== Protein content of LPS- and IFN-γ-polarized (M1) human monocyte-derived macrophages, mock-treated 12 h (rows 1–269 of 4312) ==

Monocytes from healthy donors' blood were differentiated with M-CSF into macrophages, then stimulated for two days with bacterial lipopolysaccharide (LPS) and interferon-γ to drive classical, pro-inflammatory (M1) activation. The cells were mock-treated and harvested 12 h later as controls for exposure to the SARS-CoV-2 accessory protein ORF8.

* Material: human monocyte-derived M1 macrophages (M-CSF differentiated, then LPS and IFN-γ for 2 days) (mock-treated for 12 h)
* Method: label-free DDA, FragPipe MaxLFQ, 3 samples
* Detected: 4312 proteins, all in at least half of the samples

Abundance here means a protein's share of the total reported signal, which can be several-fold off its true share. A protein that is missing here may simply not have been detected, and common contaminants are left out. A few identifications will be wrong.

Actin, cytoplasmic 1 (ACTB): 11%; Vimentin (VIM): 3.1%; Histone H4 (H4C1): 1.8%; Histone H2B type 1-K (H2BC12): 1.7%; Superoxide dismutase [Mn], mitochondrial (SOD2): 1.3%; Histone H3.1 (H3C1): 1.3%; Cathepsin B (CTSB): 1.1%; Histone H2A.Z (H2AZ1): 1.1%; Transmembrane glycoprotein NMB (GPNMB): 0.88%; HLA class I histocompatibility antigen, A alpha chain (HLA-A): 0.81%; Beta-2-microglobulin (B2M): 0.72%; Cathepsin D (CTSD): 0.7%; HLA class II histocompatibility antigen, DR alpha chain (HLA-DRA): 0.7%; Histone H1.5 (H1-5): 0.69%; Histone H1.4 (H1-4): 0.66%; Thioredoxin (TXN): 0.65%.
Calreticulin (CALR): 0.61%; Tryptophan--tRNA ligase, cytoplasmic (WARS1): 0.54%; Prosaposin (PSAP): 0.5%; Protein disulfide-isomerase (P4HB): 0.48%; Lysosome-associated membrane glycoprotein 1 (LAMP1): 0.45%; Histone H2A type 1-B/E (H2AC4): 0.45%; Guanylate-binding protein 1 (GBP1): 0.37%; ADP/ATP translocase 2 (SLC25A5): 0.36%; Thymosin beta-4 (TMSB4X): 0.36%; Annexin A2 (ANXA2): 0.34%; Long-chain-fatty-acid--CoA ligase 1 (ACSL1): 0.33%; HLA class II histocompatibility antigen, DP beta 1 chain (HLA-DPB1): 0.32%; Liver carboxylesterase 1 (CES1): 0.32%; Pyruvate kinase PKM (PKM): 0.32%; Protein disulfide-isomerase A3 (PDIA3): 0.32%; Glyceraldehyde-3-phosphate dehydrogenase (GAPDH): 0.31%.
Urokinase plasminogen activator surface receptor (PLAUR): 0.3%; Stomatin (STOM): 0.3%; Calmodulin-1 (CALM1): 0.3%; Myosin-9 (MYH9): 0.29%; HLA class II histocompatibility antigen, DP alpha 1 chain (HLA-DPA1): 0.29%; Tubulin alpha-1C chain (TUBA1C): 0.29%; Calnexin (CANX): 0.29%; Elongation factor 1-alpha 1 (EEF1A1): 0.29%; CD63 antigen (CD63): 0.29%; Macrophage-capping protein (CAPG): 0.28%; CD44 antigen (CD44): 0.28%; HLA class I histocompatibility antigen, B alpha chain (HLA-B): 0.27%; Ras-related protein Rab-3D (RAB3D): 0.27%; Myristoylated alanine-rich C-kinase substrate (MARCKS): 0.26%; Endoplasmic reticulum chaperone BiP (HSPA5): 0.26%; Ras-related protein Rab-1A (RAB1A): 0.25%.
Histone H3-7 (H3-7): 0.25%; ATP synthase F(1) complex subunit beta, mitochondrial (ATP5F1B): 0.24%; Tapasin (TAPBP): 0.24%; Ubiquitin-ribosomal protein eS31 fusion protein (RPS27A): 0.23%; Galectin-1 (LGALS1): 0.23%; Myosin light polypeptide 6 (MYL6): 0.23%; Alpha-enolase (ENO1): 0.23%; Lymphocyte-specific protein 1 (LSP1): 0.22%; Endoplasmin (HSP90B1): 0.21%; HLA class I histocompatibility antigen, C alpha chain (HLA-C): 0.21%; Protein S100-A9 (S100A9): 0.21%; Peptidyl-prolyl cis-trans isomerase B (PPIB): 0.21%; Ras-related protein Rab-7a (RAB7A): 0.19%; Non-selective voltage-gated ion channel VDAC1 (VDAC1): 0.19%; Tubulin beta chain (TUBB): 0.19%; Reticulon-4 (RTN4): 0.19%.
Synaptic vesicle membrane protein VAT-1 homolog (VAT1): 0.19%; Long-chain-fatty-acid--CoA ligase 4 (ACSL4): 0.19%; 14-3-3 protein epsilon (YWHAE): 0.19%; ATP synthase F(1) complex subunit alpha, mitochondrial (ATP5F1A): 0.18%; V-type proton ATPase subunit B, brain isoform (ATP6V1B2): 0.18%; V-type proton ATPase catalytic subunit A (ATP6V1A): 0.18%; Prostaglandin E synthase (PTGES): 0.18%; Cofilin-1 (CFL1): 0.18%; Cathepsin S (CTSS): 0.17%; 60 kDa heat shock protein, mitochondrial (HSPD1): 0.17%; Guanine nucleotide-binding protein G(I)/G(S)/G(T) subunit beta-1 (GNB1): 0.17%; Guanine nucleotide-binding protein G(i) subunit alpha-2 (GNAI2): 0.17%; Neuroblast differentiation-associated protein AHNAK (AHNAK): 0.16%; Transferrin receptor protein 1 (TFRC): 0.16%; Tubulin beta-6 chain (TUBB6): 0.16%; Heat shock cognate 71 kDa protein (HSPA8): 0.16%.
Protein disulfide-isomerase A6 (PDIA6): 0.16%; Annexin A5 (ANXA5): 0.16%; Ganglioside GM2 activator (GM2A): 0.16%; Heat shock 70 kDa protein 1A (HSPA1A): 0.16%; Integrin beta-2 (ITGB2): 0.15%; Endoplasmic reticulum resident protein 29 (ERP29): 0.15%; Lysosome-associated membrane glycoprotein 2 (LAMP2): 0.15%; Tropomyosin alpha-4 chain (TPM4): 0.15%; Heterogeneous nuclear ribonucleoproteins C1/C2 (HNRNPC): 0.15%; Ras-related protein Rap-1A (RAP1A): 0.15%; Protein S100-A8 (S100A8): 0.14%; Heterogeneous nuclear ribonucleoproteins A2/B1 (HNRNPA2B1): 0.14%; Protein S100-A6 (S100A6): 0.14%; Src substrate cortactin (CTTN): 0.14%; Nucleophosmin (NPM1): 0.14%; Dolichyl-diphosphooligosaccharide--protein glycosyltransferase subunit 1 (RPN1): 0.14%.
Malate dehydrogenase, mitochondrial (MDH2): 0.14%; Sulfide:quinone oxidoreductase, mitochondrial (SQOR): 0.14%; Putative histone H2B type 2-C (H2BC20P): 0.13%; Stress-70 protein, mitochondrial (HSPA9): 0.13%; Cytochrome c oxidase subunit 4 isoform 1, mitochondrial (COX4I1): 0.13%; Guanylate-binding protein 5 (GBP5): 0.13%; Large ribosomal subunit protein P2 (RPLP2): 0.13%; B-cell receptor-associated protein 31 (BCAP31): 0.13%; Acid ceramidase (ASAH1): 0.12%; NADH-cytochrome b5 reductase 3 (CYB5R3): 0.12%; Plastin-2 (LCP1): 0.12%; Fructose-bisphosphate aldolase A (ALDOA): 0.12%; Cytochrome b-245 light chain (CYBA): 0.12%; Phosphoglycerate kinase 1 (PGK1): 0.12%; Aldehyde dehydrogenase, mitochondrial (ALDH2): 0.12%; Intercellular adhesion molecule 1 (ICAM1): 0.12%.
Adrenodoxin, mitochondrial (FDX1): 0.12%; Heat shock protein HSP 90-alpha (HSP90AA1): 0.12%; Programmed cell death 1 ligand 1 (CD274): 0.11%; Neutral alpha-glucosidase AB (GANAB): 0.11%; Small ribosomal subunit protein uS11 (RPS14): 0.11%; Ferritin heavy chain (FTH1): 0.11%; Prelamin-A/C (LMNA): 0.11%; Macrosialin (CD68): 0.11%; Neutral cholesterol ester hydrolase 1 (NCEH1): 0.11%; N-acetylglucosamine-6-sulfatase (GNS): 0.11%; Solute carrier family 25 member 3 (SLC25A3): 0.11%; Platelet factor 4 (PF4): 0.11%; Filamin-A (FLNA): 0.11%; Normal mucosa of esophagus-specific gene 1 protein (NMES1): 0.11%; Tubulin alpha-4A chain (TUBA4A): 0.11%; 14-3-3 protein zeta/delta (YWHAZ): 0.11%.
Putative HLA class I histocompatibility antigen, alpha chain H (HLA-H): 0.11%; Gamma-interferon-inducible lysosomal thiol reductase (IFI30): 0.1%; Cell division control protein 42 homolog (CDC42): 0.1%; Myosin regulatory light chain 12B (MYL12B): 0.1%; Clathrin interactor 1 (CLINT1): 0.1%; Peroxiredoxin-1 (PRDX1): 0.1%; HLA class II histocompatibility antigen, DM beta chain (HLA-DMB): 0.1%; Antigen peptide transporter 2 (TAP2): 0.1%; Sterol 26-hydroxylase, mitochondrial (CYP27A1): 0.1%; Cystatin-B (CSTB): 0.1%; NADPH oxidase 2 (CYBB): 0.099%; Ras-related C3 botulinum toxin substrate 1 (RAC1): 0.099%; PRA1 family protein 3 (ARL6IP5): 0.099%; Annexin A1 (ANXA1): 0.098%; V-type proton ATPase subunit G 1 (ATP6V1G1): 0.097%; Cathepsin Z (CTSZ): 0.097%.
Trifunctional enzyme subunit alpha, mitochondrial (HADHA): 0.096%; Ras GTPase-activating-like protein IQGAP1 (IQGAP1): 0.095%; Ras-related protein Rap-1b (RAP1B): 0.095%; Tyrosine-protein kinase HCK (HCK): 0.094%; Moesin (MSN): 0.093%; Reticulon-3 (RTN3): 0.092%; Glucosidase 2 subunit beta (PRKCSH): 0.092%; Cytochrome c oxidase subunit 5A, mitochondrial (COX5A): 0.091%; Brain acid soluble protein 1 (BASP1): 0.09%; Procathepsin L (CTSL): 0.09%; CD9 antigen (CD9): 0.089%; Protein S100-A10 (S100A10): 0.089%; 14-3-3 protein gamma (YWHAG): 0.088%; NPC intracellular cholesterol transporter 2 (NPC2): 0.088%; Core histone macro-H2A.1 (MACROH2A1): 0.088%; Protein S100-A11 (S100A11): 0.087%.
EF-hand domain-containing protein D2 (EFHD2): 0.087%; ADP/ATP translocase 3 (SLC25A6): 0.086%; Triosephosphate isomerase (TPI1): 0.086%; Citrate synthase, mitochondrial (CS): 0.086%; Myeloid-derived growth factor (MYDGF): 0.086%; Non-selective voltage-gated ion channel VDAC2 (VDAC2): 0.086%; V-type proton ATPase subunit E 1 (ATP6V1E1): 0.086%; Thioredoxin-dependent peroxide reductase, mitochondrial (PRDX3): 0.085%; F-actin-capping protein subunit alpha-1 (CAPZA1): 0.085%; Endoplasmic reticulum resident protein 44 (ERP44): 0.085%; Clathrin heavy chain 1 (CLTC): 0.084%; Profilin-1 (PFN1): 0.084%; Protein disulfide-isomerase A4 (PDIA4): 0.084%; Nicotinamide phosphoribosyltransferase (NAMPT): 0.083%; Glutathione S-transferase omega-1 (GSTO1): 0.083%; Translocator protein (TSPO): 0.083%.
Serine beta-lactamase-like protein LACTB, mitochondrial (LACTB): 0.082%; Peptidyl-prolyl cis-trans isomerase A (PPIA): 0.082%; Glutathione S-transferase 3, mitochondrial (MGST3): 0.082%; Actin-related protein 2/3 complex subunit 4 (ARPC4): 0.081%; Isocitrate dehydrogenase [NADP], mitochondrial (IDH2): 0.081%; Peroxisomal multifunctional enzyme type 2 (HSD17B4): 0.081%; Microsomal glutathione S-transferase 1 (MGST1): 0.079%; V-type proton ATPase subunit d 1 (ATP6V0D1): 0.079%; Gelsolin (GSN): 0.079%; Lysozyme C (LYZ): 0.078%; Transmembrane emp24 domain-containing protein 10 (TMED10): 0.077%; Indoleamine 2,3-dioxygenase 1 (IDO1): 0.077%; Heterogeneous nuclear ribonucleoprotein A1 (HNRNPA1): 0.076%; Vinculin (VCL): 0.076%; Galectin-3 (LGALS3): 0.076%; Dolichyl-diphosphooligosaccharide--protein glycosyltransferase 48 kDa subunit (DDOST): 0.075%.
Heterogeneous nuclear ribonucleoprotein U (HNRNPU): 0.075%; Transforming protein RhoA (RHOA): 0.075%; Ras-related protein Ral-A (RALA): 0.074%; Signal transducer and activator of transcription 1-alpha/beta (STAT1): 0.074%; Cytochrome c oxidase subunit 2 (MT-CO2): 0.074%; Leukocyte surface antigen CD47 (CD47): 0.074%; Glutamate dehydrogenase 1, mitochondrial (GLUD1): 0.073%; Protein S100-A4 (S100A4): 0.073%; Cytosol aminopeptidase (LAP3): 0.073%; Non-selective voltage-gated ion channel VDAC3 (VDAC3): 0.073%; ATP-dependent zinc metalloprotease YME1L1 (YME1L1): 0.072%; HLA class II histocompatibility antigen gamma chain (CD74): 0.072%; Guanine nucleotide-binding protein G(I)/G(S)/G(T) subunit beta-2 (GNB2): 0.071%; Aminopeptidase N (ANPEP): 0.071%; Actin-related protein 2/3 complex subunit 2 (ARPC2): 0.071%; Plectin (PLEC): 0.071%.
Trifunctional enzyme subunit beta, mitochondrial (HADHB): 0.07%; F-actin-capping protein subunit beta (CAPZB): 0.069%; Prohibitin-2 (PHB2): 0.069%; Reticulocalbin-1 (RCN1): 0.069%; Ras-related protein Rab-10 (RAB10): 0.069%; Ferritin light chain (FTL): 0.068%; Antigen peptide transporter 1 (TAP1): 0.068%; Heterogeneous nuclear ribonucleoprotein K (HNRNPK): 0.068%; Adenylyl cyclase-associated protein 1 (CAP1): 0.067%; ATP synthase peripheral stalk subunit d, mitochondrial (ATP5PD): 0.066%; Transmembrane emp24 domain-containing protein 9 (TMED9): 0.066%; Heat shock protein HSP 90-beta (HSP90AB1): 0.066%; Ras-related protein Rab-5C (RAB5C): 0.066%; Transaldolase (TALDO1): 0.065%; Alpha-actinin-1 (ACTN1): 0.065%; Pleckstrin homology domain-containing family O member 2 (PLEKHO2): 0.065%.
V-type proton ATPase 116 kDa subunit a 3 (TCIRG1): 0.065%; Acyl carrier protein, mitochondrial (NDUFAB1): 0.065%; Elongation factor Tu, mitochondrial (TUFM): 0.065%; Receptor expression-enhancing protein 5 (REEP5): 0.064%; ATP synthase peripheral stalk subunit OSCP, mitochondrial (ATP5PO): 0.064%; Proteasome activator complex subunit 1 (PSME1): 0.063%; Thymidine phosphorylase (TYMP): 0.063%; Beta-hexosaminidase subunit beta (HEXB): 0.062%; Translocon-associated protein subunit alpha (SSR1): 0.061%; Prohibitin 1 (PHB1): 0.061%; Perilipin-2 (PLIN2): 0.061%; Small ribosomal subunit protein eS4, X isoform (RPS4X): 0.061%; Large ribosomal subunit protein P1 (RPLP1): 0.061%; Tropomyosin alpha-3 chain (TPM3): 0.06%; Receptor-type tyrosine-protein phosphatase C (PTPRC): 0.06%; Transitional endoplasmic reticulum ATPase (VCP): 0.059%.
Signal peptide peptidase (HM13): 0.059%; Thymosin beta-10 (TMSB10): 0.059%; Transketolase (TKT): 0.059%; 6-phosphogluconate dehydrogenase, decarboxylating (PGD): 0.059%; Myoferlin (MYOF): 0.059%; SLAM family member 7 (SLAMF7): 0.059%; Actin-related protein 2 (ACTR2): 0.058%; T-complex protein 1 subunit gamma (CCT3): 0.058%; Amino acid transporter heavy chain SLC3A2 (SLC3A2): 0.058%; Synaptogyrin-2 (SYNGR2): 0.058%; Vesicle-trafficking protein SEC22b (SEC22B): 0.058%; Delta(3,5)-Delta(2,4)-dienoyl-CoA isomerase, mitochondrial (ECH1): 0.058%; Actin-related protein 3 (ACTR3): 0.058%; Heat shock protein 75 kDa, mitochondrial (TRAP1): 0.057%; Cytochrome b-c1 complex subunit 2, mitochondrial (UQCRC2): 0.057%; ADP-ribosyl cyclase/cyclic ADP-ribose hydrolase 1 (CD38): 0.057%.
Large ribosomal subunit protein eL18 (RPL18): 0.057%; Platelet basic protein (PPBP): 0.057%; ADP-ribosylation factor-like protein 8B (ARL8B): 0.057%; Nucleoside diphosphate kinase A (NME1): 0.057%; 3-ketoacyl-CoA thiolase, mitochondrial (ACAA2): 0.056%; Heterogeneous nuclear ribonucleoprotein M (HNRNPM): 0.056%; Very long-chain specific acyl-CoA dehydrogenase, mitochondrial (ACADVL): 0.056%; Leucine-rich repeat-containing protein 59 (LRRC59): 0.056%; Large ribosomal subunit protein uL4 (RPL4): 0.056%; Fermitin family homolog 3 (FERMT3): 0.056%; Ras-related protein Rab-11A (RAB11A): 0.056%; Lamin-B1 (LMNB1): 0.056%; ADP-dependent glucokinase (ADPGK): 0.056%.

Manganese superoxide dismutase (SOD2), tryptophanyl-tRNA synthetase (WARS1) and guanylate-binding protein 1 sit high in the list; WARS1 and GBP1 are classic interferon-γ-inducible proteins and SOD2 is induced by LPS. MHC class I heavy chains and beta-2-microglobulin are also prominent.